## A0A5F5XKU3 (Ig-like domain-containing protein), Felis catus

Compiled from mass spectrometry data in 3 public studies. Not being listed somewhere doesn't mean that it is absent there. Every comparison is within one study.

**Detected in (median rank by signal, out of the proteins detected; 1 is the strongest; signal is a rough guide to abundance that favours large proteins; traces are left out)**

* urine | rank 7 of 200 (1 study)
* connective tissue | rank 230 of 1800 (1 study)
* oocytes | rank 710 of 3200 (1 study)
* skeletal muscle | rank 1200 of 2100 (1 study)